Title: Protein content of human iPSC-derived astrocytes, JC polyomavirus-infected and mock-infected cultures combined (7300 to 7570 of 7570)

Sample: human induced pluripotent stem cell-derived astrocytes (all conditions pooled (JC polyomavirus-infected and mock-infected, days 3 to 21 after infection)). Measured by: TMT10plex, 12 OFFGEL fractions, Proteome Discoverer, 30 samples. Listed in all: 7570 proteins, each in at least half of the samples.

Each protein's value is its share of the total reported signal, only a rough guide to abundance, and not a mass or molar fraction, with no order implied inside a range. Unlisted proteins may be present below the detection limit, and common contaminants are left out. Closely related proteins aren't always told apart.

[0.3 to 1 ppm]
ABHD17C Alpha/beta hydrolase domain-containing protein 17C [Q6PCB6]
ABHD4 (Lyso)-N-acylphosphatidylethanolamine lipase [Q8TB40]
ACTR6 Actin-related protein 6 [Q9GZN1]
ADAMTS14 A disintegrin and metalloproteinase with thrombospondin motifs 14 [Q8WXS8]
ADAMTS4 A disintegrin and metalloproteinase with thrombospondin motifs 4 [O75173]
ADCK1 AarF domain-containing protein kinase 1 [Q86TW2]
AIFM2 Ferroptosis suppressor protein 1 [Q9BRQ8]
ALPL Alkaline phosphatase, tissue-nonspecific isozyme [P05186]
AMBRA1 Activating molecule in BECN1-regulated autophagy protein 1 [A0A075B6T1]
ANGEL2 Protein angel homolog 2 [Q5VTE6]
ANKRD13D Ankyrin repeat domain-containing protein 13D [Q6ZTN6]
APC2 Adenomatous polyposis coli protein 2 [O95996]
APOBEC3B DNA dC->dU-editing enzyme APOBEC-3B [Q9UH17]
ARHGAP6 Rho GTPase-activating protein 6 [O43182]
ARHGEF28 Rho guanine nucleotide exchange factor 28 [Q8N1W1]
ARHGEF9 Collybistin [B1AMR4]
ARL6 ADP-ribosylation factor-like protein 6 [Q9H0F7]
ARMCX4 Armadillo repeat-containing X-linked protein 4 [Q5H9R4]
ARMCX5 Armadillo repeat-containing X-linked protein 5 [Q6P1M9]
ATP11B P-type phospholipid transporter [A0A0C4DG94]
B3GALNT1 UDP-GalNAc:beta-1,3-N-acetylgalactosaminyltransferase 1 [O75752]
BHMT Betaine--homocysteine S-methyltransferase 1 [Q93088]
C1orf85 Glycosylated lysosomal membrane protein [A0A087WV34]
C2CD3 C2 domain-containing protein 3 [Q4AC94]
C4orf33 UPF0462 protein C4orf33 [Q8N1A6]
CDKL5 Cyclin-dependent kinase-like 5 [O76039]
CEP152 Centrosomal protein of 152 kDa [O94986]
CES2 Cocaine esterase [O00748]
CHADL Chondroadherin-like protein [Q6NUI6]
CHRDL1 Chordin-like protein 1 [Q9BU40]
CIB1 Calcium and integrin-binding protein 1 [Q99828]
CLK2 Dual-specificity protein kinase CLK2 [B1AVT0]
CLOCK Circadian locomoter output cycles protein kaput [O15516]
CNTNAP3B Contactin-associated protein-like 3B [Q96NU0]
CNTRL Centriolin [Q7Z7A1]
CPNE7 Copine-7 [Q9UBL6]
CUEDC1 CUE domain-containing protein 1 [Q9NWM3]
CYB5D2 Neuferricin [Q8WUJ1]
CYB5R2 NADH-cytochrome b5 reductase 2 [Q6BCY4]
DALRD3 DALR anticodon-binding domain-containing protein 3 [Q5D0E6]
DCUN1D4 DCN1-like protein 4 [Q92564]
DGKD Diacylglycerol kinase delta [Q16760]
DIPK1B Divergent protein kinase domain 1B [Q5VUD6]
DNAAF9 Dynein axonemal assembly factor 9 [Q5TEA3]
DOCK2 Dedicator of cytokinesis protein 2 [Q92608]
DOT1L Histone-lysine N-methyltransferase, H3 lysine-79 specific [Q8TEK3]
DPH1 2-(3-amino-3-carboxypropyl)histidine synthase subunit 1 [I3L3X9]
DSCC1 Sister chromatid cohesion protein DCC1 [Q9BVC3]
DSG3 Desmoglein-3 [P32926]
DTWD2 tRNA-uridine aminocarboxypropyltransferase [D6RBD8]
DUS3L tRNA-dihydrouridine(47) synthase [NAD(P)(+)]-like [Q96G46]
ELL RNA polymerase II elongation factor ELL [P55199]
FAM111A Serine protease FAM111A [A0A6Q8PF34]
FAM171A1 Protein FAM171A1 [Q5VUB5]
FAM193B Protein FAM193B [Q96PV7]
FAM204A Protein FAM204A [Q9H8W3]
FERMT1 Fermitin family homolog 1 [Q9BQL6]
FGD6 FYVE, RhoGEF and PH domain-containing protein 6 [Q6ZV73]
FIBIN Fin bud initiation factor homolog [Q8TAL6]
FOXRED2 FAD-dependent oxidoreductase domain-containing protein 2 [Q8IWF2]
FUNDC1 FUN14 domain-containing protein 1 [Q8IVP5]
GANC Neutral alpha-glucosidase C [Q8TET4]
GGNBP2 Gametogenetin-binding protein 2 [Q9H3C7]
GID4 Glucose-induced degradation protein 4 homolog [Q8IVV7]
GLCE D-glucuronyl C5-epimerase [O94923]
GPAM Glycerol-3-phosphate acyltransferase 1, mitochondrial [Q9HCL2]
GTDC1 tRNA-queuosine alpha-mannosyltransferase [Q4AE62]
GTF2B Transcription initiation factor IIB [Q00403]
HDAC5 Histone deacetylase 5 [Q9UQL6]
HIPK2 Homeodomain-interacting protein kinase 2 [Q9H2X6]
HIVEP1 Zinc finger protein 40 [F5H212]
IFT20 Intraflagellar transport 20 homolog (Chlamydomonas), isoform CRA_b [A0A087X2B4]
INPP5J Phosphatidylinositol 4,5-bisphosphate 5-phosphatase A [B4DF95]
INTS15 Integrator complex subunit 15 [Q96N11]
JMJD4 2-oxoglutarate and iron-dependent oxygenase JMJD4 [Q9H9V9]
JPH3 Junctophilin-3 [Q8WXH2]
JUND Transcription factor JunD [P17535]
KANSL3 KAT8 regulatory NSL complex subunit 3 [A0A590UJ53]
KIAA0100 KIAA0100, isoform CRA_a [K7EQ86]
KIAA0232 Uncharacterized protein KIAA0232 [Q92628]
KIAA1958 Uncharacterized protein KIAA1958 [Q8N8K9]
KLHDC2 Kelch domain-containing protein 2 [Q9Y2U9]
KLHL26 Kelch-like protein 26 [Q53HC5]
LATS1 Serine/threonine-protein kinase LATS1 [O95835]
LDLRAP1 Low density lipoprotein receptor adapter protein 1 [Q5SW96]
LPPR4 2-lysophosphatidate phosphatase PLPPR4 [W4VSQ3]
LYSMD1 LysM and putative peptidoglycan-binding domain-containing protein 1 [Q96S90]
LZTS3 Leucine zipper putative tumor suppressor 3 [O60299]
MAN2A2 Alpha-mannosidase 2x [P49641]
MARCHF6 E3 ubiquitin-protein ligase MARCHF6 [O60337]
MAST2 Non-specific serine/threonine protein kinase [A0A669KBJ4]
MCTS2 Malignant T-cell-amplified sequence 2 [A0A3B3IRV3]
MDM1 Nuclear protein MDM1 [F5H529]
MED30 Mediator of RNA polymerase II transcription subunit 30 [Q96HR3]
MEX3A RNA-binding protein MEX3A [A1L020]
MFSD5 Molybdate-anion transporter [Q6N075]
MFSD9 Major facilitator superfamily domain-containing protein 9 [Q8NBP5]
MIGA1 Mitoguardin 1 [A0A2R8YGK2]
MITD1 MIT domain-containing protein 1 [H7C3Q6]
MMADHC Cobalamin trafficking protein CblD [Q9H3L0]
MRNIP MRN complex-interacting protein [Q6NTE8]
MTO1 5-taurinomethyluridine-[tRNA] synthase subunit MTO1, mitochondrial [Q9Y2Z2]
NCKAP5L Nck-associated protein 5-like [Q9HCH0]
NFKBIE NF-kappa-B inhibitor epsilon [O00221]
NKAPD1 Uncharacterized protein NKAPD1 [Q6ZUT1]
NLGN2 Neuroligin-2 [Q8NFZ4]
NLGN3 Neuroligin-3 [Q9NZ94]
NOP10 H/ACA ribonucleoprotein complex subunit 3 [Q9NPE3]
NPRL2 GATOR1 complex protein NPRL2 [Q8WTW4]
NR1H2 Oxysterols receptor LXR-beta [P55055]
OTUD1 OTU domain-containing protein 1 [Q5VV17]
PAN2 PAN2-PAN3 deadenylation complex catalytic subunit PAN2 [Q504Q3]
PARL Presenilins-associated rhomboid-like protein, mitochondrial [A0A1W2PS40]
PCOLCE2 Procollagen C-endopeptidase enhancer 2 [A0A3B3ITE8]
PDK1 [Pyruvate dehydrogenase (acetyl-transferring)] kinase isozyme 1, mitochondrial [Q15118]
PEX6 Peroxisomal ATPase PEX6 [Q13608]
PHF1 PHD finger protein 1 [O43189]
PIGL N-acetylglucosaminyl-phosphatidylinositol de-N-acetylase [Q9Y2B2]
PIGX Phosphatidylinositol-glycan biosynthesis class X protein [A0A1X7SBT4]
PKN3 Serine/threonine-protein kinase N3 [Q6P5Z2]
PLA2G6 85/88 kDa calcium-independent phospholipase A2 [O60733]
POLM DNA-directed DNA/RNA polymerase mu [Q9NP87]
POLR1G DNA-directed RNA polymerase I subunit RPA34 [O15446]
POLRMT DNA-directed RNA polymerase, mitochondrial [O00411]
PPIP5K1 Inositol hexakisphosphate and diphosphoinositol-pentakisphosphate kinase [B7WPL9]
PPM1D Protein phosphatase 1D [O15297]
PPP1R3D Protein phosphatase 1 regulatory subunit 3D [O95685]
PRICKLE1 Prickle-like protein 1 [Q96MT3]
PTPDC1 Protein tyrosine phosphatase domain-containing protein 1 [A2A3K4]
PYGM Glycogen phosphorylase, muscle form [P11217]
RAB30 Ras-related protein Rab-30 [E9PJQ5]
RAD54L2 Helicase ARIP4 [Q9Y4B4]
RAP2C Ras-related protein Rap-2c [Q9Y3L5]
RARA Retinoic acid receptor alpha [A8MUP8]
RAVER2 Ribonucleoprotein PTB-binding 2 [Q9HCJ3]
RECK Reversion-inducing cysteine-rich protein with Kazal motifs [O95980]
RFXAP Regulatory factor X-associated protein [O00287]
RHOQ Rho-related GTP-binding protein RhoQ [P17081]
RNF169 E3 ubiquitin-protein ligase RNF169 [Q8NCN4]
RNF216 E3 ubiquitin-protein ligase RNF216 [Q9NWF9]
RPS6KA2 Ribosomal protein S6 kinase [F2Z2J1]
RREB1 Ras-responsive element-binding protein 1 [C9JU34]
RRN3 RNA polymerase I-specific transcription initiation factor RRN3 [Q9NYV6]
RUBCN Run domain Beclin-1-interacting and cysteine-rich domain-containing protein [H0Y6E6]
RXRA Retinoic acid receptor RXR-alpha [P19793]
SALL2 Sal-like protein 2 [F5H433]
SASS6 Spindle assembly abnormal protein 6 homolog [Q6UVJ0]
SCHIP1 Schwannomin-interacting protein 1 [P0DPB3]
SCYL3 Protein-associating with the carboxyl-terminal domain of ezrin [X6RHX1]
SECISBP2L Selenocysteine insertion sequence-binding protein 2-like [Q93073]
SENP5 Sentrin-specific protease 5 [Q96HI0]
SENP7 Sentrin-specific protease 7 [Q9BQF6]
SERAC1 Protein SERAC1 [A0A2R8YFH3]
SERPINA12 Serpin A12 [Q8IW75]
SHC4 SHC-transforming protein 4 [Q6S5L8]
SHROOM4 Protein Shroom4 [Q9ULL8]
SIRT6 NAD-dependent protein deacylase sirtuin-6 [Q8N6T7]
SKP2 S-phase kinase-associated protein 2 [A0A0A0MTL5]
SLC12A6 Solute carrier family 12 member 6 [A0A6Q8PH21]
SLC35C1 GDP-fucose transporter 1 [Q96A29]
SLC39A3 Zinc transporter ZIP3 [F5H385]
SLC41A1 Solute carrier family 41 member 1 [Q8IVJ1]
SLC8A1 Sodium/calcium exchanger 1 [P32418]
SMG7 Protein SMG7 [E9PD50]
SORCS2 VPS10 domain-containing receptor SorCS2 [B5MED8]
SOX13 Transcription factor SOX-13 [Q9UN79]
SOX21 Transcription factor SOX-21 [Q9Y651]
SP4 Transcription factor Sp4 [Q02446]
SPATA2 Spermatogenesis-associated protein 2 [Q9UM82]
SPATA6 Spermatogenesis-associated protein 6 [Q9NWH7]
SPHK2 Sphingosine kinase 2 [M0R344]
SRGAP2C SLIT-ROBO Rho GTPase-activating protein 2C [P0DJJ0]
SS18L1 Calcium-responsive transactivator [O75177]
STARD9 StAR-related lipid transfer protein 9 [Q9P2P6]
TADA2B Transcriptional adapter 2-beta [Q86TJ2]
TAF6L TAF6-like RNA polymerase II p300/CBP-associated factor-associated factor 65 kDa subunit 6L [Q9Y6J9]
TAF8 Transcription initiation factor TFIID subunit 8 [Q7Z7C8]
TAF9 Transcription initiation factor TFIID subunit 9 [Q16594]
TBC1D12 TBC1 domain family member 12 [O60347]
THNSL2 Threonine synthase-like 2 [Q86YJ6]
TICRR Treslin [Q7Z2Z1]
TK2 Thymidine kinase 2, mitochondrial [O00142]
TLK1 Serine/threonine-protein kinase tousled-like 1 [Q9UKI8]
TMEM126B Complex I assembly factor TMEM126B, mitochondrial [Q8IUX1]
TMEM260 Protein O-mannosyl-transferase TMEM260 [Q9NX78]
TMEM87B Transmembrane protein 87B [A0A494BZZ8]
TNFRSF10C Tumor necrosis factor receptor superfamily member 10C [O14798]
TOP3A DNA topoisomerase 3-alpha [Q13472]
TRAF1 TNF receptor-associated factor 1 [Q13077]
TRIM11 E3 ubiquitin-protein ligase TRIM11 [Q96F44]
TRIT1 tRNA dimethylallyltransferase [S4R2X1]
TSEN15 tRNA-splicing endonuclease subunit Sen15 [E9PPN1]
TSKU Tsukushi [Q8WUA8]
TSPAN9 Tetraspanin-9 [O75954]
UCK2 Uridine/cytidine kinase [A0A2R8Y653]
ULBP3 UL16-binding protein 3 [Q9BZM4]
USP30 Ubiquitin carboxyl-terminal hydrolase [B3KUS5]
WDR24 GATOR complex protein WDR24 [A0A3B3ISA1]
WDR5B WD repeat-containing protein 5B [Q86VZ2]
WRN Bifunctional 3'-5' exonuclease/ATP-dependent helicase WRN [Q14191]
WSB2 WD repeat and SOCS box-containing protein 2 [F5H280]
YY1AP1 YY1-associated protein 1 [Q9H869]
ZBTB7A Zinc finger and BTB domain-containing protein 7A [O95365]
ZDHHC2 Palmitoyltransferase ZDHHC2 [Q9UIJ5]
ZDHHC8 Palmitoyltransferase ZDHHC8 [Q9ULC8]
ZNF384 Zinc finger protein 384 [Q8TF68]
ZNF385D Zinc finger protein 385D [Q9H6B1]
ZNF518B Zinc finger protein 518B [Q9C0D4]
ZNF536 Zinc finger protein 536 [O15090]
ZNF776 Zinc finger protein 776 [Q68DI1]
ZNF827 Zinc finger protein 827 [A0A590UJE4]

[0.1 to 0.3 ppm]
ABHD3 Phospholipase ABHD3 [Q8WU67]
AFG1L AFG1-like ATPase [Q8WV93]
AKNA Microtubule organization protein AKNA [Q7Z591]
ALDOB Fructose-bisphosphate aldolase [A0A3B3IS80]
ARHGAP19 Rho GTPase-activating protein 19 [Q14CB8]
ARHGAP33 Rho GTPase-activating protein 33 [O14559]
ARHGEF3 Rho guanine nucleotide exchange factor 3 [C9J586]
ASXL1 Polycomb group protein ASXL1 [Q8IXJ9]
ATF6B Cyclic AMP-dependent transcription factor ATF-6 beta [H0Y7D7]
ATP7B Copper-transporting ATPase 2 [P35670]
BAHD1 Bromo adjacent homology domain-containing 1 protein [Q8TBE0]
C1S Complement C1s subcomponent [P09871]
CCDC28A Coiled-coil domain-containing protein 28A [Q8IWP9]
CDC42BPG Serine/threonine-protein kinase MRCK gamma [Q6DT37]
CKMT1A Creatine kinase U-type, mitochondrial [P12532]
CLGN Calmegin [O14967]
COA4 Cytochrome c oxidase assembly factor 4 homolog, mitochondrial [Q9NYJ1]
DPH7 Diphthine methyltransferase [Q9BTV6]
ERBB4 Receptor tyrosine-protein kinase erbB-4 [Q15303]
FAM168A Protein FAM168A [Q92567]
FAM83G Protein FAM83G [A6ND36]
FANCA Fanconi anemia group A protein [O15360]
FBXO4 F-box only protein 4 [D6RAJ6]
HSD11B1L Hydroxysteroid 11-beta-dehydrogenase 1-like protein [A0A087WWR3]
IFRD2 Interferon-related developmental regulator 2 [Q12894]
KDR Vascular endothelial growth factor receptor 2 [P35968]
LGR4 Leucine-rich repeat-containing G-protein coupled receptor 4 [Q9BXB1]
LRP1B Low-density lipoprotein receptor-related protein 1B [Q9NZR2]
MCM9 DNA helicase MCM9 [Q9NXL9]
MIIP Migration and invasion-inhibitory protein [Q5JXC2]
NETO2 Neuropilin and tolloid-like protein 2 [H3BM37]
NPDC1 Neural proliferation differentiation and control protein 1 [Q5SPY9]
NR2F6 Nuclear receptor subfamily 2 group F member 6 [P10588]
PCDH19 Protocadherin-19 [Q8TAB3]
PCDHA4 Protocadherin alpha-4 [D6RA20]
PLCD4 1-phosphatidylinositol 4,5-bisphosphate phosphodiesterase delta-4 [Q9BRC7]
RECQL4 ATP-dependent DNA helicase Q4 [O94761]
RLIM E3 ubiquitin-protein ligase RLIM [Q9NVW2]
SAMSN1 SAM domain-containing protein SAMSN-1 [Q9NSI8]
SIX5 Homeobox protein SIX5 [Q8N196]
SLC6A8 Sodium- and chloride-dependent creatine transporter 1 [P48029]
SOX1 Transcription factor SOX-1 [O00570]
SOX3 Transcription factor SOX-3 [P41225]
STC2 Stanniocalcin-2 [O76061]
TAB2 TGF-beta-activated kinase 1 and MAP3K7-binding protein 2 [Q9NYJ8]
TMEM158 Transmembrane protein 158 [Q8WZ71]
TRAF3IP2 E3 ubiquitin ligase TRAF3IP2 [O43734]
TYRO3 Tyrosine-protein kinase receptor TYRO3 [Q06418]
UBE2Q2 Ubiquitin-conjugating enzyme E2 Q2 [Q8WVN8]
USP9Y Ubiquitin carboxyl-terminal hydrolase 9Y [O00507]
UTP23 rRNA-processing protein UTP23 homolog [Q9BRU9]
YAF2 YY1-associated factor 2 [Q8IY57]
ZFYVE9 Zinc finger FYVE domain-containing protein 9 [O95405]
ZMYND10 Zinc finger MYND domain-containing protein 10 [O75800]
ZNF646 Zinc finger protein 646 [O15015]
ZRANB3 DNA annealing helicase and endonuclease ZRANB3 [Q5FWF4]

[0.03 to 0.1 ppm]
ELF4 ETS-related transcription factor Elf-4 [A0A087WU18]
FBXO18 DNA helicase [F6UZG9]
H3C15 Histone H3.2 [Q71DI3]
PDE1B Dual specificity calcium/calmodulin-dependent 3',5'-cyclic nucleotide phosphodiesterase 1B [Q01064]